Secreted proteins of wild-type Vibrio coralliilyticus OCN008 in marine LB culture (1 to 379 of 1519)

Vibrio coralliilyticus strain OCN008 is a coral-pathogenic isolate. Wild-type cells were grown for five hours at 28 °C in LB with 3% NaCl. The filtered culture medium was precipitated and its proteins were identified by label-free mass spectrometry. Like other strains of the species, OCN008 carries an antibacterial type VI secretion system (T6SS1) and an anti-eukaryotic one (T6SS2).

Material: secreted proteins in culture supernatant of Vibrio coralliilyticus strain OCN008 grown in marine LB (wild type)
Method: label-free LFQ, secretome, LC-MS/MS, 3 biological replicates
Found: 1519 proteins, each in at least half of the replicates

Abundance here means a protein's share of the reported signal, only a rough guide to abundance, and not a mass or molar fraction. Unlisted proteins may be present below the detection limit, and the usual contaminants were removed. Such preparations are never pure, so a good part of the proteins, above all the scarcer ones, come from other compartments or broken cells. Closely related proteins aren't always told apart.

1. WP_019274242.1 – M4 family metallopeptidase — 36000 ppm
2. WP_006962090.1 – type VI secretion system tube protein Hcp — 28000 ppm
3. WP_006958074.1 – porin — 25000 ppm
4. WP_006961152.1 – Hcp family type VI secretion system effector — 21000 ppm
5. WP_006961499.1 – M4 family metallopeptidase — 19000 ppm
6. WP_006963252.1 – arginine deiminase — 18000 ppm
7. WP_021456925.1 – hydrogenase expression protein — 18000 ppm
8. WP_165579687.1 – M28 family metallopeptidase — 17000 ppm
9. WP_019274128.1 – peroxiredoxin C — 13000 ppm
10. WP_006959526.1 – flagellin — 13000 ppm
11. WP_019274196.1 – malate dehydrogenase — 12000 ppm
12. WP_006959097.1 – alanine dehydrogenase — 11000 ppm
13. WP_021455484.1 – iron-containing alcohol dehydrogenase — 9800 ppm
14. WP_006962979.1 – superoxide dismutase — 9400 ppm
15. WP_006960450.1 – cold-shock protein — 9200 ppm
16. WP_165579688.1 – serine protease — 8400 ppm
17. WP_038509321.1 – elongation factor Tu — 7800 ppm
18. WP_021457038.1 – outer membrane beta-barrel protein — 7800 ppm
19. WP_019274188.1 – molecular chaperone DnaK — 7600 ppm
20. WP_006958123.1 – dihydrolipoyl dehydrogenase — 7100 ppm
21. WP_006957372.1 – cysteine synthase A — 7000 ppm
22. WP_019277808.1 – hypothetical protein — 6800 ppm
23. WP_006963254.1 – ornithine carbamoyltransferase — 6600 ppm
24. WP_006957413.1 – flagellar biosynthesis anti-sigma factor FlgM — 6500 ppm
25. WP_006957348.1 – hypothetical protein — 6500 ppm
26. WP_006959569.1 – ADP-forming succinate--CoA ligase subunit beta — 6000 ppm
27. WP_019276609.1 – phosphoenolpyruvate carboxykinase (ATP) — 6000 ppm
28. WP_021457290.1 – chaperonin GroEL — 5900 ppm
29. WP_006957429.1 – flagellin — 5800 ppm
30. WP_006963186.1 – H-type lectin domain-containing protein — 5400 ppm
31. WP_006963217.1 – 50S ribosomal protein L2 — 5400 ppm
32. WP_006957369.1 – PTS glucose transporter subunit IIA — 5400 ppm
33. WP_021458639.1 – flagellin — 5300 ppm
34. WP_019274079.1 – elongation factor G — 5200 ppm
35. WP_006881309.1 – succinate--CoA ligase subunit alpha — 5200 ppm
36. WP_031342786.1 – hypothetical protein — 5200 ppm
37. WP_165579537.1 – flagellar hook protein FlgE — 5100 ppm
38. WP_021455228.1 – acetate--CoA ligase — 5100 ppm
39. WP_165579898.1 – S8 family serine peptidase — 5000 ppm
40. WP_165579634.1 – DUF3466 family protein — 4900 ppm
41. WP_006963202.1 – FKBP-type peptidyl-prolyl cis-trans isomerase — 4700 ppm
42. WP_021456069.1 – 50S ribosomal protein L9 — 4700 ppm
43. WP_021458000.1 – flagellin — 4700 ppm
44. WP_021457067.1 – bifunctional aconitate hydratase 2/2-methylisocitrate dehydratase — 4600 ppm
45. WP_006957113.1 – 50S ribosomal protein L7/L12 — 4400 ppm
46. WP_004747603.1 – 50S ribosomal protein L1 — 4300 ppm
47. WP_004747250.1 – RidA family protein — 4100 ppm
48. WP_006959338.1 – 30S ribosomal protein S1 — 4000 ppm
49. WP_004747601.1 – 50S ribosomal protein L11 — 4000 ppm
50. WP_006957911.1 – translation elongation factor Ts — 4000 ppm
51. WP_021455938.1 – NPP1 family protein — 3900 ppm
52. WP_006963283.1 – DNA-binding protein HU-alpha — 3800 ppm
53. WP_006962088.1 – type VI secretion system contractile sheath large subunit — 3800 ppm
54. WP_021454974.1 – NADP-dependent isocitrate dehydrogenase — 3800 ppm
55. WP_165579786.1 – hypothetical protein — 3600 ppm
56. WP_006963206.1 – 50S ribosomal protein L15 — 3500 ppm
57. WP_019275908.1 – outer membrane beta-barrel protein — 3400 ppm
58. WP_006958143.1 – 50S ribosomal protein L19 — 3400 ppm
59. WP_165579783.1 – tandem large repeat — 3300 ppm
60. WP_021455211.1 – aspartate aminotransferase family protein — 3300 ppm
61. WP_006957755.1 – polyribonucleotide nucleotidyltransferase — 3300 ppm
62. WP_004410407.1 – DNA-directed RNA polymerase subunit alpha — 3200 ppm
63. WP_021457056.1 – pyruvate dehydrogenase (acetyl-transferring), homodimeric type — 3200 ppm
64. WP_021458530.1 – glutamate--ammonia ligase — 3200 ppm
65. WP_006957088.1 – S-ribosylhomocysteine lyase — 3200 ppm
66. WP_004406112.1 – acyl carrier protein — 3100 ppm
67. WP_165579573.1 – hypothetical protein — 3100 ppm
68. WP_006959030.1 – hypothetical protein — 3100 ppm
69. WP_006962089.1 – type VI secretion system contractile sheath small subunit — 3100 ppm
70. WP_021457513.1 – M20/M25/M40 family metallo-hydrolase — 3000 ppm
71. WP_006961498.1 – M28 family metallopeptidase — 3000 ppm
72. WP_021457669.1 – glycine C-acetyltransferase — 3000 ppm
73. WP_021456335.1 – aminopeptidase N — 3000 ppm
74. WP_006959116.1 – ABC transporter substrate-binding protein — 2900 ppm
75. WP_165579416.1 – S8 family serine peptidase — 2900 ppm
76. WP_004747103.1 – 30S ribosomal protein S6 — 2800 ppm
77. WP_006959582.1 – citrate synthase — 2800 ppm
78. WP_019276827.1 – protein-export chaperone SecB — 2800 ppm
79. WP_165579913.1 – acetyl-CoA C-acetyltransferase — 2800 ppm
80. WP_021455146.1 – hypothetical protein — 2700 ppm
81. WP_006958234.1 – class II fructose-bisphosphate aldolase — 2700 ppm
82. WP_021458623.1 – gluconate operon transcriptional repressor GntR — 2600 ppm
83. WP_006963140.1 – TAXI family TRAP transporter solute-binding subunit — 2600 ppm
84. WP_021457003.1 – alpha-amylase family protein — 2600 ppm
85. WP_021458155.1 – transaldolase — 2600 ppm
86. WP_006957063.1 – 30S ribosomal protein S7 — 2600 ppm
87. WP_004414742.1 – HU family DNA-binding protein — 2400 ppm
88. WP_006963253.1 – carbamate kinase — 2400 ppm
89. WP_021457908.1 – aspartate/glutamate racemase family protein — 2400 ppm
90. WP_021456717.1 – phosphoglycerate kinase — 2400 ppm
91. rpsM – Small ribosomal subunit protein uS13 — 2400 ppm
92. WP_006959351.1 – trigger factor — 2200 ppm
93. WP_165579554.1 – serine protease — 2200 ppm
94. WP_021455876.1 – alpha-xenorhabdolysin family binary toxin subunit A — 2200 ppm
95. WP_005438039.1 – 30S ribosomal protein S16 — 2200 ppm
96. WP_006957645.1 – thioredoxin TrxA — 2100 ppm
97. WP_021457440.1 – endonuclease — 2100 ppm
98. WP_006962816.1 – trans-2-enoyl-CoA reductase family protein — 2100 ppm
99. WP_006960642.1 – maltose/maltodextrin ABC transporter substrate-binding protein MalE — 2100 ppm
100. WP_021458517.1 – GDP-mannose 4,6-dehydratase — 2100 ppm
101. WP_006957371.1 – HPr family phosphocarrier protein — 2100 ppm
102. WP_021455311.1 – ACP S-malonyltransferase — 2100 ppm
103. WP_021458397.1 – glycerophosphodiester phosphodiesterase — 2000 ppm
104. WP_021457806.1 – DNA-directed RNA polymerase subunit beta — 2000 ppm
105. WP_021456736.1 – decarboxylating NADP(+)-dependent phosphogluconate dehydrogenase — 1900 ppm
106. WP_006963204.1 – 30S ribosomal protein S4 — 1900 ppm
107. WP_006962931.1 – type I glyceraldehyde-3-phosphate dehydrogenase — 1800 ppm
108. WP_021455548.1 – S8 family peptidase — 1800 ppm
109. WP_006958299.1 – single-stranded DNA-binding protein — 1800 ppm
110. WP_021458382.1 – hypothetical protein — 1800 ppm
111. WP_006960710.1 – carbonic anhydrase family protein — 1800 ppm
112. WP_165579793.1 – copper chaperone PCu(A)C — 1800 ppm
113. WP_006959043.1 – ABC transporter substrate-binding protein — 1800 ppm
114. WP_021456534.1 – chitinase — 1700 ppm
115. WP_021458016.1 – elongation factor P — 1700 ppm
116. WP_021456910.1 – serine/threonine protein kinase — 1700 ppm
117. WP_021458255.1 – glycine cleavage system aminomethyltransferase GcvT — 1700 ppm
118. WP_021456895.1 – amino acid ABC transporter substrate-binding protein — 1700 ppm
119. WP_021456973.1 – glycoside hydrolase family 16 protein — 1700 ppm
120. WP_006960378.1 – phosphoenolpyruvate synthase — 1700 ppm
121. WP_021457057.1 – pyruvate dehydrogenase complex dihydrolipoyllysine-residue acetyltransferase — 1700 ppm
122. WP_038513517.1 – phosphopyruvate hydratase — 1700 ppm
123. WP_021455055.1 – hypothetical protein — 1700 ppm
124. WP_021458579.1 – alpha,alpha-phosphotrehalase — 1700 ppm
125. WP_021457177.1 – trypsin-like serine protease — 1600 ppm
126. WP_006957112.1 – DNA-directed RNA polymerase subunit beta — 1600 ppm
127. WP_006959823.1 – nucleoside-diphosphate kinase — 1600 ppm
128. WP_006959571.1 – 2-oxoglutarate dehydrogenase complex dihydrolipoyllysine-residue succinyltransferase — 1600 ppm
129. WP_006957391.1 – adenylate kinase — 1600 ppm
130. WP_006963238.1 – arginine N-succinyltransferase — 1600 ppm
131. WP_006962781.1 – H-NS family nucleoid-associated regulatory protein — 1600 ppm
132. WP_021457842.1 – RidA family protein — 1600 ppm
133. WP_021456532.1 – glutamine-hydrolyzing GMP synthase — 1600 ppm
134. WP_021456051.1 – outer membrane beta-barrel protein — 1500 ppm
135. WP_031342743.1 – flavodoxin FldA — 1500 ppm
136. WP_006959350.1 – ATP-dependent Clp endopeptidase proteolytic subunit ClpP — 1500 ppm
137. WP_006961113.1 – SDR family oxidoreductase — 1500 ppm
138. WP_006958887.1 – fumarate hydratase — 1500 ppm
139. WP_021456705.1 – glutamine--fructose-6-phosphate transaminase (isomerizing) — 1500 ppm
140. WP_038510427.1 – glucose-1-phosphate adenylyltransferase — 1500 ppm
141. WP_021455210.1 – DUF1338 domain-containing protein — 1500 ppm
142. WP_019274764.1 – flagellar hook assembly protein FlgD — 1400 ppm
143. WP_021457812.1 – 2,3-bisphosphoglycerate-independent phosphoglycerate mutase — 1400 ppm
144. WP_021457732.1 – porphobilinogen synthase — 1400 ppm
145. WP_019276443.1 – ribosome recycling factor — 1400 ppm
146. WP_021456083.1 – class 1 fructose-bisphosphatase — 1400 ppm
147. WP_021455468.1 – conjugal transfer protein TraF — 1400 ppm
148. WP_019278117.1 – flagellar hook-associated protein FlgL — 1400 ppm
149. WP_021458228.1 – tryptophanase — 1400 ppm
150. WP_021457727.1 – ketol-acid reductoisomerase — 1400 ppm
151. WP_006957983.1 – autonomous glycyl radical cofactor GrcA — 1400 ppm
152. WP_165579704.1 – arginine--tRNA ligase — 1400 ppm
153. WP_006962204.1 – leukocidin family pore-forming toxin — 1400 ppm
154. WP_021458062.1 – thiol peroxidase — 1300 ppm
155. WP_040121887.1 – aminomethyl-transferring glycine dehydrogenase — 1300 ppm
156. WP_006959035.1 – hypothetical protein — 1300 ppm
157. WP_021458028.1 – glycerol kinase GlpK — 1300 ppm
158. WP_021455271.1 – S8 family peptidase — 1300 ppm
159. WP_006959592.1 – ferric iron uptake transcriptional regulator FcrX — 1300 ppm
160. WP_021458013.1 – triose-phosphate isomerase — 1300 ppm
161. WP_006963249.1 – aspartate ammonia-lyase — 1300 ppm
162. WP_021455796.1 – outer membrane channel protein TolC — 1300 ppm
163. WP_019274466.1 – transcription termination factor NusA — 1200 ppm
164. WP_006959688.1 – IMP dehydrogenase — 1200 ppm
165. WP_019277979.1 – leucyl aminopeptidase — 1200 ppm
166. WP_021457148.1 – TRAP transporter substrate-binding protein — 1200 ppm
167. WP_021458622.1 – alanine--tRNA ligase — 1200 ppm
168. rplQ – Large ribosomal subunit protein bL17 — 1200 ppm
169. WP_021457666.1 – BspA family leucine-rich repeat surface protein — 1200 ppm
170. WP_006958224.1 – oxidative stress defense protein — 1200 ppm
171. WP_006957664.1 – ribosome-associated translation inhibitor RaiA — 1200 ppm
172. WP_006959100.1 – acetate kinase — 1200 ppm
173. WP_019277810.1 – serine hydroxymethyltransferase — 1100 ppm
174. WP_021458049.1 – DNA topoisomerase (ATP-hydrolyzing) subunit A — 1100 ppm
175. WP_006962978.1 – Grx4 family monothiol glutaredoxin — 1100 ppm
176. WP_021457647.1 – leucine--tRNA ligase — 1100 ppm
177. WP_006959524.1 – flagellar filament capping protein FliD — 1100 ppm
178. WP_004745876.1 – 30S ribosomal protein S19 — 1100 ppm
179. WP_004745892.1 – 50S ribosomal protein L6 — 1100 ppm
180. WP_021458596.1 – aminoacyl-histidine dipeptidase — 1100 ppm
181. WP_021456345.1 – hypothetical protein — 1100 ppm
182. WP_006957114.1 – 50S ribosomal protein L10 — 1100 ppm
183. WP_006959586.1 – phosphoglucomutase (alpha-D-glucose-1,6-bisphosphate-dependent) — 1100 ppm
184. WP_165579479.1 – ABC transporter substrate-binding protein — 1100 ppm
185. WP_021457651.1 – phosphoenolpyruvate-protein phosphotransferase PtsI — 1100 ppm
186. WP_065740768.1 – valine--tRNA ligase — 1100 ppm
187. WP_006958912.1 – amino acid aminotransferase — 1100 ppm
188. WP_006961445.1 – glycine cleavage system protein GcvH — 1100 ppm
189. WP_006962924.1 – peptidylprolyl isomerase — 1000 ppm
190. WP_006957920.1 – bifunctional 3,4-dihydroxy-2-butanone-4-phosphate synthase/GTP cyclohydrolase II — 1000 ppm
191. WP_006957110.1 – Rsd/AlgQ family anti-sigma factor — 1000 ppm
192. WP_006959073.1 – penicillin-binding protein activator LpoB — 1000 ppm
193. WP_021457131.1 – YceI family protein — 1000 ppm
194. WP_019276812.1 – acetyl-CoA carboxylase biotin carboxylase subunit — 1000 ppm
195. WP_165579519.1 – glutamate synthase large subunit — 1000 ppm
196. WP_006959308.1 – serine--tRNA ligase — 1000 ppm
197. WP_021455786.1 – lysine--tRNA ligase — 1000 ppm
198. WP_021456737.1 – 6-phosphogluconolactonase — 1000 ppm
199. WP_242704136.1 – flagellar hook-length control protein FliK — 1000 ppm
200. WP_021458528.1 – translational GTPase TypA — 1000 ppm
201. WP_038156112.1 – aspartate-semialdehyde dehydrogenase — 990 ppm
202. WP_004743352.1 – bifunctional 3-hydroxydecanoyl-ACP dehydratase/trans-2-decenoyl-ACP isomerase — 990 ppm
203. WP_019274467.1 – translation initiation factor IF-2 — 980 ppm
204. WP_021455218.1 – ExeM/NucH family extracellular endonuclease — 980 ppm
205. WP_165579445.1 – 2,3-cyclic-nucleotide 2-phosphodiesterase — 980 ppm
206. WP_006960006.1 – YopT-type cysteine protease domain-containing protein — 970 ppm
207. WP_006963083.1 – 4-hydroxy-tetrahydrodipicolinate synthase — 960 ppm, found in 2 of 3
208. WP_006957880.1 – D-sedoheptulose 7-phosphate isomerase — 950 ppm
209. WP_021456866.1 – bifunctional UDP-sugar hydrolase/5-nucleotidase UshA — 950 ppm
210. WP_006961067.1 – 2OG-Fe(II) oxygenase family protein — 940 ppm
211. WP_021457168.1 – hypothetical protein — 940 ppm
212. WP_021458497.1 – ribose-5-phosphate isomerase RpiA — 940 ppm
213. WP_021458236.1 – elongation factor G — 940 ppm
214. WP_165579731.1 – hypothetical protein — 940 ppm
215. WP_021457070.1 – Fe(3+) ABC transporter substrate-binding protein — 930 ppm
216. WP_006963218.1 – 50S ribosomal protein L4 — 930 ppm
217. WP_021457716.1 – aminopeptidase P family protein — 920 ppm
218. WP_040121702.1 – type VI secretion system tip protein VgrG — 920 ppm
219. WP_006958072.1 – transcription elongation factor GreA — 910 ppm
220. WP_165579569.1 – phenylalanine--tRNA ligase subunit beta — 910 ppm
221. WP_006959284.1 – beta-ketoacyl-ACP synthase II — 910 ppm
222. WP_019273968.1 – F0F1 ATP synthase subunit alpha — 910 ppm
223. WP_006959094.1 – leucine-responsive transcriptional regulator Lrp — 910 ppm
224. WP_005476295.1 – uroporphyrinogen decarboxylase — 900 ppm
225. WP_021458406.1 – methionine--tRNA ligase — 890 ppm
226. WP_006962737.1 – YciI family protein — 880 ppm
227. WP_031343013.1 – phosphoenolpyruvate carboxylase — 880 ppm
228. WP_021455204.1 – adenylosuccinate synthase — 870 ppm
229. WP_165579625.1 – extracellular solute-binding protein — 870 ppm
230. WP_021456336.1 – NAD-glutamate dehydrogenase — 870 ppm
231. WP_021457043.1 – glutamate--tRNA ligase — 860 ppm
232. WP_006960494.1 – hypothetical protein — 850 ppm
233. WP_006959039.1 – GrxA family glutaredoxin — 840 ppm
234. WP_019275317.1 – hypothetical protein — 840 ppm
235. WP_021456073.1 – glucose-6-phosphate isomerase — 840 ppm
236. WP_021458638.1 – flagellar hook-associated protein FlgK — 830 ppm
237. WP_021456944.1 – hypothetical protein — 830 ppm
238. WP_021458365.1 – Fe-S biogenesis protein NfuA — 830 ppm
239. WP_031343320.1 – UDP-N-acetylglucosamine 2-epimerase (non-hydrolyzing) — 830 ppm
240. WP_006957928.1 – oxytetracycline resistance phosphoribosyltransferase domain-containing protein Tet(34) — 810 ppm
241. WP_021457472.1 – hypothetical protein — 790 ppm
242. WP_019277572.1 – co-chaperone GroES — 790 ppm
243. WP_006958122.1 – LuxR/HapR/OpaR family quorum-sensing transcriptional regulator — 790 ppm
244. WP_021455205.1 – peptidylprolyl isomerase — 790 ppm
245. WP_006959436.1 – chemotaxis protein CheW — 790 ppm
246. WP_006962123.1 – amino acid ABC transporter substrate-binding protein — 790 ppm
247. WP_021458084.1 – porin — 780 ppm
248. WP_021456694.1 – peptidylprolyl isomerase SurA — 770 ppm
249. WP_006957919.1 – 6,7-dimethyl-8-ribityllumazine synthase — 770 ppm
250. WP_004410522.1 – cAMP-activated global transcriptional regulator CRP — 760 ppm
251. WP_006962705.1 – phenylalanine--tRNA ligase subunit alpha — 760 ppm
252. WP_019277559.1 – DegT/DnrJ/EryC1/StrS family aminotransferase — 740 ppm
253. WP_021456426.1 – fumarylacetoacetate hydrolase family protein — 730 ppm
254. WP_021458006.1 – transporter substrate-binding domain-containing protein — 730 ppm
255. WP_006957352.1 – DUF493 family protein YbeD — 720 ppm
256. WP_006959593.1 – glutamine--tRNA ligase — 720 ppm
257. WP_021456417.1 – urocanate hydratase — 720 ppm
258. WP_019277857.1 – outer membrane protein transport protein — 720 ppm
259. WP_006957902.1 – 3-hydroxyacyl-ACP dehydratase FabZ — 710 ppm
260. WP_006958910.1 – hypothetical protein — 700 ppm
261. WP_006961144.1 – type VI secretion system contractile sheath small subunit — 700 ppm
262. WP_006957116.1 – transcription termination/antitermination protein NusG — 700 ppm
263. WP_019274514.1 – deoxyribose-phosphate aldolase — 700 ppm
264. WP_021456215.1 – nuclear transport factor 2 family protein — 700 ppm
265. WP_006959336.1 – integration host factor subunit beta — 690 ppm
266. WP_006963005.1 – uridine phosphorylase — 690 ppm
267. WP_021458613.1 – oligopeptidase A — 680 ppm
268. UPI0003912FF8 — 680 ppm
269. WP_006960227.1 – purine-nucleoside phosphorylase — 680 ppm
270. WP_165579856.1 – M3 family metallopeptidase — 680 ppm
271. WP_021455904.1 – lytic polysaccharide monooxygenase — 680 ppm
272. WP_006958022.1 – stringent starvation protein SspA — 670 ppm
273. WP_019276936.1 – YajQ family cyclic di-GMP-binding protein — 670 ppm
274. WP_021455286.1 – 1,4-alpha-glucan branching protein GlgB — 670 ppm
275. WP_021458612.1 – glutathione-disulfide reductase — 670 ppm
276. WP_006959525.1 – flagellar protein FlaG — 670 ppm
277. WP_021458229.1 – DUF2057 family protein — 660 ppm
278. WP_021457404.1 – phosphoribosylamine--glycine ligase — 650 ppm
279. WP_021456487.1 – 2-oxoglutarate dehydrogenase E1 component — 650 ppm
280. WP_006959833.1 – inositol-1-monophosphatase — 650 ppm
281. WP_006963219.1 – 50S ribosomal protein L3 — 650 ppm
282. WP_004412993.1 – Fe-S cluster assembly scaffold IscU — 650 ppm
283. WP_021455147.1 – YcfL family protein — 640 ppm
284. WP_021458144.1 – Cof-type HAD-IIB family hydrolase — 640 ppm
285. WP_019274186.1 – nucleotide exchange factor GrpE — 640 ppm
286. WP_021455862.1 – azurin — 640 ppm
287. WP_021455860.1 – 3-hydroxyisobutyrate dehydrogenase — 640 ppm
288. WP_021456525.1 – OmpA family protein — 640 ppm
289. WP_165579432.1 – isoleucine--tRNA ligase — 630 ppm
290. WP_006962698.1 – redoxin family protein — 620 ppm
291. WP_019276906.1 – iron-sulfur cluster insertion protein ErpA — 620 ppm
292. WP_021455073.1 – M14-type cytosolic carboxypeptidase — 620 ppm
293. WP_021457946.1 – DegQ family serine endoprotease — 610 ppm
294. WP_006961291.1 – threonine--tRNA ligase — 610 ppm
295. WP_021456418.1 – histidine ammonia-lyase — 610 ppm
296. WP_006962841.1 – peptidoglycan-associated lipoprotein Pal — 610 ppm
297. WP_006961143.1 – type VI secretion system contractile sheath large subunit — 610 ppm
298. WP_021458362.1 – Tex family protein — 610 ppm
299. WP_006957769.1 – two-component system response regulator ArcA — 600 ppm
300. WP_006957910.1 – UMP kinase — 600 ppm
301. WP_006959287.1 – beta-ketoacyl-ACP synthase III — 600 ppm
302. WP_019274738.1 – P-II family nitrogen regulator — 590 ppm
303. WP_006962487.1 – class Ia ribonucleoside-diphosphate reductase subunit beta — 590 ppm
304. WP_006957058.1 – FKBP-type peptidyl-prolyl cis-trans isomerase — 590 ppm
305. WP_006957480.1 – glycine--tRNA ligase subunit alpha — 590 ppm
306. WP_242704186.1 – starch-binding protein — 590 ppm
307. WP_021457978.1 – peptidylprolyl isomerase — 590 ppm
308. WP_021456767.1 – adenylosuccinate lyase — 580 ppm
309. WP_029236143.1 – asparagine--tRNA ligase — 580 ppm
310. WP_004745495.1 – transcription termination factor Rho — 580 ppm
311. WP_019275767.1 – TIGR02647 family protein — 580 ppm
312. WP_006958120.1 – carbonate dehydratase — 570 ppm
313. WP_021457668.1 – L-threonine 3-dehydrogenase — 560 ppm
314. WP_165579639.1 – type VI secretion system ATPase TssH — 560 ppm
315. WP_021456945.1 – lytic polysaccharide monooxygenase — 550 ppm
316. WP_021456564.1 – phosphoribosylglycinamide formyltransferase — 550 ppm
317. WP_242704137.1 – hypothetical protein — 550 ppm
318. WP_165579765.1 – beta-prism lectin domain-containing protein — 550 ppm
319. WP_165579627.1 – hypothetical protein — 550 ppm
320. WP_021454939.1 – lytic murein transglycosylase — 550 ppm
321. WP_165579471.1 – bifunctional UDP-N-acetylglucosamine diphosphorylase/glucosamine-1-phosphate N-acetyltransferase GlmU — 550 ppm
322. WP_021458642.1 – diaminopimelate decarboxylase — 540 ppm
323. WP_006957547.1 – universal stress protein UspA — 540 ppm
324. WP_006959389.1 – YbaB/EbfC family nucleoid-associated protein — 540 ppm
325. WP_021456602.1 – ABC transporter substrate-binding protein — 540 ppm
326. WP_019277079.1 – manganese-dependent inorganic pyrophosphatase — 530 ppm
327. WP_006957968.1 – purine-nucleoside phosphorylase — 530 ppm
328. WP_006957502.1 – thiol:disulfide interchange protein DsbA/DsbL — 530 ppm
329. WP_021457840.1 – tRNA-binding protein — 530 ppm
330. WP_021456851.1 – hypothetical protein — 530 ppm
331. WP_021458175.1 – type VI secretion system tip protein TssI/VgrG — 530 ppm
332. WP_021456848.1 – carboxypeptidase M32 — 530 ppm
333. WP_019276080.1 – thioredoxin-disulfide reductase — 520 ppm
334. WP_006957895.1 – c-type cytochrome — 520 ppm
335. WP_006959053.1 – PrkA family serine protein kinase — 520 ppm
336. WP_019275956.1 – maltoporin LamB — 520 ppm
337. WP_021455057.1 – isoprenoid biosynthesis glyoxalase ElbB — 520 ppm
338. WP_006959826.1 – ISC system 2Fe-2S type ferredoxin — 520 ppm
339. WP_006957969.1 – phosphopentomutase — 520 ppm
340. WP_019274505.1 – carbamoyl-phosphate synthase large subunit — 510 ppm
341. WP_021458516.1 – hypothetical protein — 510 ppm
342. WP_006957124.1 – ribonuclease E activity regulator RraA — 510 ppm
343. WP_019278000.1 – phosphate acetyltransferase — 510 ppm
344. WP_021457965.1 – peroxide stress protein YaaA — 510 ppm
345. WP_021456284.1 – hypothetical protein — 510 ppm
346. WP_165579734.1 – acyl-CoA dehydrogenase family protein — 500 ppm
347. WP_021457115.1 – MipA/OmpV family protein — 500 ppm
348. WP_019276555.1 – polysaccharide biosynthesis protein — 500 ppm
349. WP_006961045.1 – periplasmic nitrate reductase subunit alpha — 500 ppm
350. WP_006963149.1 – BolA family iron metabolism protein IbaG — 490 ppm
351. WP_019274127.1 – 2,3,4,5-tetrahydropyridine-2,6-dicarboxylate N-succinyltransferase — 490 ppm
352. WP_021456334.1 – carboxy terminal-processing peptidase — 490 ppm
353. WP_006958274.1 – oxidative damage protection protein — 490 ppm
354. WP_021456906.1 – dihydroxy-acid dehydratase — 490 ppm
355. WP_006958242.1 – methionine adenosyltransferase — 490 ppm
356. WP_006958219.1 – pyruvate kinase PykF — 490 ppm
357. WP_001040192.1 – translation initiation factor IF-1 — 480 ppm
358. WP_006957443.1 – F0F1 ATP synthase subunit beta — 480 ppm
359. WP_165579532.1 – type I methionyl aminopeptidase — 480 ppm
360. WP_019276803.1 – aspartate carbamoyltransferase regulatory subunit — 480 ppm
361. WP_005471060.1 – 30S ribosomal protein S3 — 480 ppm
362. WP_021457747.1 – TAXI family TRAP transporter solute-binding subunit — 480 ppm
363. WP_004747218.1 – rod shape-determining protein — 470 ppm
364. WP_165579476.1 – oxygen-independent coproporphyrinogen III oxidase — 460 ppm
365. WP_021457405.1 – bifunctional phosphoribosylaminoimidazolecarboxamide formyltransferase/IMP cyclohydrolase — 460 ppm
366. WP_021458036.1 – glycerol-3-phosphate dehydrogenase — 460 ppm
367. WP_021458468.1 – NADP-dependent oxidoreductase — 460 ppm
368. WP_019275649.1 – 4-hydroxyphenylpyruvate dioxygenase — 450 ppm
369. WP_021455857.1 – enoyl-CoA hydratase — 440 ppm
370. WP_019274723.1 – ParB family protein — 440 ppm, found in 2 of 3
371. WP_006957580.1 – c-type cytochrome — 440 ppm
372. WP_021457973.1 – outer membrane protein OmpK — 430 ppm
373. WP_019276577.1 – pantetheine-phosphate adenylyltransferase — 430 ppm
374. WP_006961135.1 – hypothetical protein — 430 ppm
375. WP_021458026.1 – 3-dehydroquinate synthase — 430 ppm
376. WP_031342712.1 – nitrogen regulatory protein P-II — 430 ppm
377. WP_165579448.1 – succinylglutamate-semialdehyde dehydrogenase — 430 ppm
378. WP_019275883.1 – amino acid aminotransferase — 430 ppm
379. WP_021454972.1 – aspartate--tRNA ligase — 430 ppm

M4 and M28 metallopeptidases, type VI secretion Hcp proteins, a porin and flagellins rank near the top, as expected for a Vibrio culture supernatant. Abundant cytoplasmic enzymes such as arginine deiminase, malate dehydrogenase, elongation factor Tu and ribosomal proteins also appear, probably reflecting some cell lysis. Values are shares of the total protein signal, not absolute amounts.